Homo sapiens H1-10 (Histone H1.10) (entries 1 to 248 of 1244)

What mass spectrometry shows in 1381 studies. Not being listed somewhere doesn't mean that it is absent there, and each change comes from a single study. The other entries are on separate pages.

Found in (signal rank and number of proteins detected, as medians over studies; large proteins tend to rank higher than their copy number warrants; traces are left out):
* neurons | no. 25 of 5800 (1 study)
* double-positive cells | no. 28 of 5800 (1 study)
* telencephalic organoids | no. 32 of 5900 (1 study)
* KCNR cells | no. 82 of 8700 (1 study)
* intermediate monocytes | no. 62 of 4100 (1 study)
* ventricular zone | no. 57 of 2600 (1 study)
* cortical plate | no. 61 of 2600 (1 study)
* NBL-S cells | no. 76 of 3900 (1 study)
* frontal lobe | no. 91 of 3000 (1 study)
* metastatic pancreatic ductal adenocarcinoma tumor | no. 150 of 7000 (1 study)
* MAST109 cells | no. 170 of 8700 (1 study)
* spleen | no. 100 of 3200 (1 study)
* gastric tumor tissue immune cells | no. 74 of 1600 (1 study)
* lateral ganglionic eminence | no. 51 of 770 (1 study)
* B-ALL cells | no. 87 of 1800 (1 study)
* regulatory T cells | no. 110 of 3100 (1 study)
* SEM cells | no. 190 of 8100 (1 study)
* medial ganglionic eminence | no. 59 of 760 (1 study)
* CD4+ T cells | no. 110 of 2700 (5 studies, 86 to 720)
* conventional CD4+ T cells | no. 120 of 3000 (1 study)
* brain organoids (Homo sapiens with Oropouche virus) | no. 160 of 5200 (1 study)
* naive T cells | no. 170 of 5400 (1 study)
* AML blasts | no. 190 of 5800 (2 studies, 54 to 320)
* NCI-H660 cells | no. 240 of 9500 (1 study)
* iPSC-derived dopaminergic neurons | no. 240 of 8800 (1 study)
* articular chondrocytes | no. 220 of 7200 (1 study)
* skin tumor | no. 160 of 3500 (2 studies, 110 to 200)
* CD3+ T cells | no. 150 of 3100 (1 study)
* pluripotent stem cell-derived neurons | no. 170 of 4100 (1 study)
* iPSC-derived cardioids | no. 180 of 4600 (1 study)
* mammary xenograft tumor (Homo sapiens with Mus musculus) | no. 250 of 8100 (1 study)
* teratoma | no. 170 of 3400 (1 study)
* induced regulatory T cells | no. 170 of 3500 (1 study)
* neural stem cells | no. 270 of 8400 (2 studies, 46 to 500)
* LPS141 cells | no. 240 of 6600 (1 study)
* Mast97 cells | no. 280 of 8700 (1 study)
* ERα-CALUX cells | no. 210 of 4700 (1 study)
* CD4+CCR6+ T cells | no. 220 of 5000 (1 study)
* thymus | no. 170 of 3100 (1 study)
* cortical organoids | no. 220 of 4800 (5 studies, 150 to 610)
* brainstem organoids | no. 170 of 3000 (1 study)
* iPSC-derived cardiac cells | no. 260 of 6800 (1 study)
* ovary | no. 190 of 3600 (2 studies, 170 to 200)
* vertebra | no. 240 of 5700 (1 study)
* pelvis bone marrow | no. 230 of 5500 (1 study)
* kidney organoids | no. 200 of 3800 (2 studies, 190 to 210)
* T-ALL cells | no. 220 of 4800 (2 studies, 97 to 350)
* vertebra bone marrow | no. 250 of 5400 (1 study)
* NIH:OVCAR-3 cells | no. 250 of 4900 (1 study)
* differentiated SH-SY5Y cells | no. 130 of 1300 (1 study)
* HEK293A cells | no. 230 of 4400 (1 study)
* mobilized peripheral blood CD34+ cells | no. 330 of 8300 (1 study)
* D283 Med cells | no. 360 of 9600 (1 study)
* CD34+ hematopoietic stem/progenitor cells | no. 310 of 7000 (1 study)
* iPSC-derived neural cells | no. 350 of 8300 (1 study)
* MCF7-TR cells | no. 140 of 1300 (1 study)
* bone marrow | no. 240 of 3800 (2 studies, 180 to 300)
* striatum | no. 110 of 840 (1 study)
* gastric tumor tissue | no. 150 of 1500 (1 study)
* pelvis | no. 300 of 5400 (1 study)
* blood neutrophils | no. 240 of 3500 (10 studies, middle half 190 to 490)
* medulloblastoma tumor | no. 380 of 8300 (1 study)
* dorsal subventricular zone | no. 120 of 770 (1 study)
* HD-MB03 cells | no. 280 of 4300 (2 studies, 240 to 320)
* CD8+ CAR-T cells | no. 340 of 6400 (1 study)
* iPSC-derived neuronal cells | no. 380 of 7600 (1 study)
* cerebral organoids | no. 320 of 5400 (9 studies, middle half 160 to 480)
* giant cell tumor of bone cells | no. 370 of 7000 (1 study)
* SK-N-BE(2)-C cells | no. 300 of 4700 (1 study)
* gastric tumor stroma | no. 170 of 1500 (1 study)
* SK-N-BE(2) cells | no. 360 of 6600 (2 studies, 290 to 430)
* embryoid bodies | no. 380 of 7200 (1 study)
* SH-SY5Y cells | no. 380 of 7100 (15 studies, middle half 220 to 530)
* outer foreskin | no. 110 of 600 (1 study)
* AML cells | no. 360 of 6000 (3 studies, 140 to 1600)
* patient-derived glioblastoma cells | no. 300 of 4100 (1 study)
* leukemic stem/progenitor cells | no. 420 of 7800 (1 study)
* retina | no. 300 of 4100 (2 studies, 240 to 370)
* differentiated neurons | no. 270 of 3200 (1 study)
* CD8+ T cell clones | no. 260 of 2800 (1 study)
* memory T cells | no. 370 of 5500 (1 study)
* AMO-1 cells | no. 310 of 3900 (2 studies, 260 to 370)
* bone marrow plasma cells | no. 360 of 4900 (2 studies, 230 to 490)
* peripheral blood mononuclear cells | no. 390 of 5900 (5 studies, 230 to 3000)
* peripheral blood AML blasts | no. 380 of 5500 (1 study)
* NLF cells | no. 300 of 3600 (1 study)
* inner foreskin | no. 120 of 580 (1 study)
* CD8+ T cells | no. 250 of 2400 (4 studies, 140 to 1200)
* MKL-1 cells (Homo sapiens with Merkel cell polyomavirus) | no. 320 of 3900 (1 study)
* skull bone marrow | no. 340 of 4300 (1 study)
* prostate tumor orthograft (Homo sapiens with Mus musculus) | no. 280 of 3000 (1 study)
* iPSC-derived podocytes | no. 320 of 3400 (1 study)
* peripheral blood leukemia cells | no. 410 of 5600 (3 studies, 410 to 470)
* PeTa cells | no. 340 of 3700 (1 study)
* induced neurons | no. 440 of 5900 (5 studies, 220 to 1400)
* neural progenitor cells | no. 460 of 6500 (4 studies, 41 to 650)
* BE(2)-C cells | no. 430 of 5400 (2 studies, 360 to 510)
* tumor | no. 460 of 6200 (1 study)
* HEK293 Flp-In cells | no. 540 of 8400 (1 study)
* monocytes (Homo sapiens with Zika virus) | no. 320 of 2800 (1 study)
* COR-L24 cells | no. 560 of 8500 (1 study)
* Flp-In T-REx 293 cells | no. 560 of 8300 (1 study)
* bile duct | no. 320 of 2800 (2 studies, 210 to 440)
* nasal epithelium ALI culture | no. 410 of 4300 (1 study)
* pancreatic neuroendocrine neoplasm | no. 520 of 7000 (1 study)
* cartilage chondrocytes | no. 350 of 3100 (1 study)
* 293T cells (Homo sapiens with Severe acute respiratory syndrome coronavirus 2) | no. 560 of 7600 (1 study)
* diffuse intrinsic pontine glioma cells | no. 330 of 2600 (1 study)
* KM12 cells | no. 480 of 5500 (2 studies, 280 to 670)
* SK-N-BE(2) cells (Homo sapiens with Human alphaherpesvirus 3) | no. 490 of 5600 (1 study)
* A431 cells | no. 520 of 6200 (4 studies, 380 to 1700)
* GSC456 glioblastoma stem cells | no. 560 of 7000 (1 study)
* stem cell-derived islets | no. 460 of 4700 (1 study)
* MM.1S cells | no. 510 of 5600 (8 studies, middle half 400 to 830)
* Merkel cell carcinoma xenograft tumor (Homo sapiens with Mus musculus) | no. 710 of 11000 (1 study)
* HLE-B3 cells | no. 470 of 4600 (1 study)
* nasal epithelium ALI culture (Homo sapiens with Severe acute respiratory syndrome coronavirus 2) | no. 460 of 4300 (1 study)
* LNCaP AI cells | no. 580 of 6700 (1 study)
* placental villi | no. 400 of 3200 (1 study)
* skeletal muscle interstitial fluid | no. 140 of 380 (1 study)
* KMS-34 cells | no. 480 of 4700 (1 study)
* H460 cells | no. 490 of 4800 (2 studies, 410 to 580)
* monocytes | no. 390 of 2900 (4 studies, 220 to 480)
* iPSC-derived midbrain progenitor cells | no. 590 of 6700 (1 study)
* TT cells | no. 660 of 8100 (1 study)
* OCI-AML2 cells | no. 530 of 5200 (2 studies, 210 to 850)
* colon cancer cells | no. 570 of 6100 (1 study)
* uterine fluid | no. 360 of 2400 (1 study)
* LGG275 astrocytoma cells | no. 540 of 5300 (1 study)
* OVSAHO cells | no. 530 of 5000 (1 study)
* SK-MEL-147 cells | no. 680 of 8000 (1 study)
* naive B cells | no. 330 of 1800 (1 study)
* pancreatic stellate cells | no. 500 of 4200 (1 study)
* prostate cancer cells | no. 640 of 7100 (3 studies, 410 to 660)
* HAP1 cells | no. 640 of 7000 (12 studies, middle half 570 to 780)
* articular cartilage | no. 480 of 3800 (2 studies, 230 to 730)
* CD34+ bone marrow cells | no. 500 of 4100 (1 study)
* Huh7 xenograft tumor (Homo sapiens with Mus musculus) | no. 520 of 4400 (1 study)
* glioma stem cells | no. 660 of 7000 (3 studies, 530 to 680)
* hESC-derived organoids | no. 670 of 7200 (1 study)
* LUHMES cells | no. 540 of 4700 (2 studies, 510 to 580)
* neutrophils | no. 420 of 2900 (5 studies, 180 to 740)
* chorionic villus | no. 210 of 680 (1 study)
* ML-2 cells | no. 620 of 5800 (1 study)
* nasal mucosa | no. 510 of 4000 (1 study)
* melanoma tumor | no. 420 of 2700 (1 study)
* MFM223 and MDA-MB-231 cells | no. 680 of 6900 (1 study)
* liver metastasis | no. 690 of 7000 (1 study)
* LS180 cells | no. 860 of 11000 (1 study)
* B cells | no. 440 of 2900 (3 studies, 150 to 1800)
* trophectoderm-like cells | no. 770 of 8600 (1 study)
* low-grade serous ovarian carcinoma cell lines | no. 620 of 5500 (1 study)
* PNT1A cells | no. 620 of 5300 (1 study)
* 293T cells | no. 620 of 5400 (2 studies, 560 to 680)
* KYSE-270 cells | no. 780 of 8300 (1 study)
* MD55A3 cells | no. 750 of 7700 (1 study)
* AC16 cells | no. 690 of 6500 (2 studies, 270 to 1100)
* BLM cells | no. 760 of 7700 (1 study)
* cerebellar cortex | no. 240 of 790 (1 study)
* gastric cancer cell lines | no. 750 of 7500 (1 study)
* OVCAR-3 cells | no. 750 of 7300 (3 studies, 570 to 760)
* PSN1 cells | no. 830 of 8900 (1 study)
* 22Rv1 cells | no. 630 of 5100 (9 studies, middle half 490 to 800)
* BEAS-2B cells | no. 630 of 5100 (2 studies, 300 to 960)
* KM12SM cells | no. 720 of 6700 (1 study)
* MCF7 and T47D cells | no. 760 of 7400 (1 study)
* 3D bone model | no. 510 of 3300 (1 study)
* HEK293T cells (Homo sapiens with Human immunodeficiency virus 1) | no. 250 of 800 (1 study)
* Jurkat cells | no. 670 of 5600 (19 studies, middle half 460 to 1000)
* T cells | no. 560 of 3900 (6 studies, 240 to 1500)
* Flp-In 293 cells | no. 790 of 7700 (1 study)
* iPSC-derived astrocytes (Homo sapiens with JC polyomavirus) | no. 790 of 7600 (1 study)
* breast | no. 430 of 2300 (6 studies, 150 to 1800)
* pericytes (Homo sapiens with Severe acute respiratory syndrome coronavirus 2) | no. 750 of 6500 (1 study)
* adipose tissue mast cells | no. 510 of 3000 (1 study)
* MCF7 cells | no. 600 of 4200 (36 studies, middle half 420 to 850)
* RD cells | no. 820 of 7700 (2 studies, 700 to 930)
* placental villi (Homo sapiens with Zika virus) | no. 530 of 3200 (1 study)
* Ewing sarcoma xenograft tumors (Homo sapiens with Mus musculus) | no. 710 of 5600 (1 study)
* HMC3 cells | no. 850 of 8100 (2 studies, 460 to 1200)
* stem cell-derived cardiomyocyte aggregates | no. 600 of 4000 (1 study)
* medulloblastoma | no. 840 of 7700 (2 studies, 360 to 1300)
* U2OS cells | no. 660 of 4800 (20 studies, middle half 460 to 1100)
* embryonic stem cells | no. 800 of 7100 (6 studies, 540 to 1900)
* lung adenocarcinoma cells | no. 810 of 7100 (2 studies, 280 to 1300)
* glomeruli | no. 330 of 1200 (4 studies, 240 to 460)
* HEK293 cells | no. 710 of 5500 (51 studies, middle half 460 to 1100)
* Huh7 cells (Homo sapiens with MERS coronavirus) | no. 800 of 6900 (1 study)
* mesenchymal stem cells | no. 800 of 6800 (3 studies, 710 to 1900)
* low-density neutrophils | no. 560 of 3200 (1 study)
* cerebellum | no. 600 of 3700 (5 studies, 260 to 1100)
* HEK293T cells | no. 710 of 5300 (46 studies, middle half 530 to 870)
* SNU-C5 cells (Homo sapiens with Escherichia coli) | no. 940 of 9100 (1 study)
* Calu-3 cells | no. 850 of 7400 (2 studies, 820 to 880)
* neuroepithelial stem cells | no. 560 of 3200 (1 study)
* IGROV1 cells | no. 710 of 5200 (1 study)
* synovial membrane | no. 830 of 7000 (1 study)
* rectal cancer | no. 630 of 4000 (1 study)
* ovarian carcinoma | no. 660 of 4400 (1 study)
* cerebellar white matter | no. 300 of 890 (1 study)
* A549-ACE2 cells | no. 760 of 5700 (3 studies, 720 to 880)
* dentate gyrus | no. 700 of 4900 (1 study)
* neural stem cell spheroids | no. 520 of 2600 (1 study)
* colorectal adenoma | no. 740 of 5200 (2 studies, 610 to 860)
* lung airway cells | no. 400 of 1500 (1 study)
* pericytes (Homo sapiens with Human immunodeficiency virus 1 with Severe acute respiratory syndrome coronavirus 2) | no. 830 of 6500 (1 study)
* choroid plexus organoids | no. 820 of 6300 (1 study)
* HSMM-C3 cells | no. 660 of 4100 (1 study)
* ovarian clear cell carcinoma cells | no. 810 of 6100 (1 study)
* Kasumi-1 cells | no. 750 of 5200 (2 studies, 550 to 950)
* IMR-32 cells | no. 590 of 3200 (1 study)
* U1 cells (Homo sapiens with Human immunodeficiency virus 1) | no. 840 of 6400 (1 study)
* glioblastoma tumor | no. 590 of 3100 (1 study)
* iPSC-derived neurons | no. 870 of 6800 (6 studies, 260 to 1600)
* A549-ACE2 cells (Homo sapiens with Severe acute respiratory syndrome-related coronavirus) | no. 800 of 5700 (1 study)
* T-REx-293 cells | no. 900 of 7100 (2 studies, 560 to 1200)
* PEER cells | no. 620 of 3400 (1 study)
* lymph node | no. 480 of 2000 (1 study)
* colon | no. 700 of 4300 (9 studies, middle half 570 to 990)
* carotid atherosclerotic plaque | no. 710 of 4400 (1 study)
* skin mast cells | no. 580 of 2900 (1 study)
* subplate | no. 310 of 830 (1 study)
* esophagus | no. 730 of 4600 (4 studies, 340 to 1800)
* pleura | no. 800 of 5500 (1 study)
* thyroid gland | no. 680 of 4000 (3 studies, 280 to 1000)
* SNU-C5 cells | no. 960 of 8000 (1 study)
* olfactory mucosa | no. 620 of 3300 (1 study)
* pancreatic ductal adenocarcinoma xenograft (Homo sapiens with Mus musculus) | no. 570 of 2800 (1 study)
* skull | no. 700 of 4200 (2 studies, 400 to 1000)
* breast tumor | no. 620 of 3200 (9 studies, middle half 400 to 1000)
* neuroblastoma cells | no. 560 of 2700 (2 studies, 270 to 860)
* cultured cancer cells | no. 990 of 8300 (1 study)
* BT-474 cells | no. 830 of 5800 (4 studies, 500 to 2600)
* P12-ICHIKAWA cells | no. 630 of 3300 (1 study)
* stem cell-derived cerebral organoids | no. 820 of 5600 (1 study)
* endothelial colony forming cells | no. 1000 of 8300 (1 study)
* SW480 and SW620 cells | no. 670 of 3700 (1 study)
* lung tumor | no. 760 of 4700 (5 studies, 430 to 2700)
* iPSC-derived cardiomyocyte differentiation culture | no. 730 of 4400 (1 study)
* RH36 cells | no. 720 of 4300 (1 study)
* A549-ACE2 cells (Homo sapiens with Severe acute respiratory syndrome coronavirus 2) | no. 840 of 5700 (3 studies, 720 to 930)
* SK-N-SH cells | no. 640 of 3300 (1 study)
* HPB-ALL cells | no. 640 of 3200 (1 study)
* N/TERT-1 keratinocytes | no. 930 of 6900 (1 study)
* WaGa cells (Homo sapiens with Merkel cell polyomavirus) | no. 730 of 4200 (1 study)
* OCI-AML5 cells | no. 870 of 5900 (1 study)
* air-liquid interface bronchial epithelial cultures (Homo sapiens with Rhinovirus C) | no. 500 of 1900 (1 study)
* monocyte-derived macrophages | no. 750 of 4300 (7 studies, 460 to 2000)